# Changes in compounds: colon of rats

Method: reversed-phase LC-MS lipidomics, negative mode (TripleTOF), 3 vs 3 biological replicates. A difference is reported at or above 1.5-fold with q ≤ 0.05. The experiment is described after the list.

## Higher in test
{"molecule": "PC 34:5", "factor": "29-fold"}
{"molecule": "CL 74:9", "factor": "12-fold"}
{"molecule": "LPE 20:5", "factor": "10-fold"}
{"molecule": "PG 44:12", "factor": "10-fold"}
{"molecule": "PG 42:11", "factor": "7.6-fold"}
{"molecule": "PI 40:6", "factor": "7.6-fold"}
{"molecule": "PE P-36:5", "factor": "6.5-fold"}
{"molecule": "PE 36:6", "factor": "6.4-fold"}
{"molecule": "PE P-42:6", "factor": "5.3-fold"}
{"molecule": "PC 36:5", "factor": "5-fold"}
{"molecule": "PI 38:6", "factor": "3.7-fold"}
{"molecule": "PS 40:6", "factor": "3.6-fold"}
{"molecule": "PC 38:6", "factor": "3.3-fold"}
{"molecule": "PS 40:5", "factor": "3.3-fold"}
{"molecule": "PE 38:6", "factor": "3.1-fold"}
{"molecule": "PC 36:6", "factor": "3.1-fold"}
{"molecule": "PI 34:1", "factor": "2.8-fold"}
{"molecule": "PS 41:6", "factor": "2.7-fold"}
{"molecule": "PC 40:6", "factor": "2.6-fold"}
{"molecule": "PE P-38:6", "factor": "2.5-fold"}
{"molecule": "PE P-40:6", "factor": "2.3-fold"}
{"molecule": "PI 32:1", "factor": "2.2-fold"}
{"molecule": "PS 35:1", "factor": "1.9-fold"}
{"molecule": "PI 38:5", "factor": "1.9-fold"}
{"molecule": "CL 72:8", "factor": "1.9-fold"}
{"molecule": "PS 36:2", "factor": "1.9-fold"}
{"molecule": "PE 34:3", "factor": "1.8-fold"}
{"molecule": "PS 38:5", "factor": "1.7-fold"}
{"molecule": "PS 34:1", "factor": "1.6-fold"}
{"molecule": "PE 42:1", "factor": "1.6-fold"}
{"molecule": "PC 42:1", "factor": "1.6-fold"}
{"molecule": "PS 38:3", "factor": "1.6-fold"}
{"molecule": "CL 74:7", "factor": "1.6-fold"}
{"molecule": "PC 34:2", "factor": "1.5-fold"}

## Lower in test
{"name": "PG 42:8", "factor": "13-fold"}
{"name": "PG 44:8", "factor": "9-fold"}
{"name": "PG 40:5", "factor": "8.4-fold"}
{"name": "PG 42:9", "factor": "4.4-fold"}
{"name": "FA 22:3", "factor": "4.2-fold"}
{"name": "PS 40:4", "factor": "4.2-fold"}
{"name": "PE 40:4", "factor": "4.1-fold"}
{"name": "LPE 22:4", "factor": "4-fold"}
{"name": "CL 78:11", "factor": "4-fold"}
{"name": "PS 42:5", "factor": "3.9-fold"}
{"name": "PG 38:5", "factor": "3.9-fold"}
{"name": "CL 74:6", "factor": "3.8-fold"}
{"name": "PG 38:6", "factor": "3.3-fold"}
{"name": "PG 40:6", "factor": "3.3-fold"}
{"name": "CL 76:9", "factor": "2.8-fold"}
{"name": "PE P-40:4", "factor": "2.6-fold"}
{"name": "PE 42:4", "factor": "2.6-fold"}
{"name": "PC 40:4", "factor": "2.5-fold"}
{"name": "PG 44:9", "factor": "2.4-fold"}
{"name": "FA 24:3", "factor": "2.3-fold"}
{"name": "FA 22:2", "factor": "2.3-fold"}
{"name": "CL 72:5", "factor": "2.3-fold"}
{"name": "PE 40:3", "factor": "2.2-fold"}
{"name": "PC 38:4", "factor": "2.1-fold"}
{"name": "PG 44:10", "factor": "2-fold"}
{"name": "PE P-40:3", "factor": "2-fold"}
{"name": "FA 20:2", "factor": "1.8-fold"}
{"name": "Arachidonic acid", "factor": "1.8-fold"}
{"name": "PC 36:4", "factor": "1.8-fold"}
{"name": "PE P-38:4", "factor": "1.7-fold"}
{"name": "FA 24:2", "factor": "1.7-fold"}
{"name": "PE P-38:3", "factor": "1.7-fold"}
{"name": "PC 38:3", "factor": "1.7-fold"}
{"name": "PE P-42:4", "factor": "1.6-fold"}

The comparison: fish oil vs control. Colon tissue from rats given fish oil was compared with colon from control rats, using negative-mode LC-MS lipidomics. Fish oil supplies the omega-3 fatty acids EPA (20:5) and DHA (22:6). These are incorporated into membrane phospholipids at the expense of omega-6 fatty acids such as arachidonate (20:4) and its elongation product adrenate (22:4).

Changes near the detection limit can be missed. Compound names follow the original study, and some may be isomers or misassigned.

Phospholipids with five or six double bonds, such as PC 34:5, PE P-36:5, PE 36:6 and PC 36:5, rise strongly with fish oil. Species likely to carry 22:4 or 20:4 fall, including PE 40:4, PS 40:4, PC 38:4 and free arachidonic acid, as expected from omega-3 displacing omega-6 chains. The same shift is seen in fish-oil-fed rats that also received azoxymethane.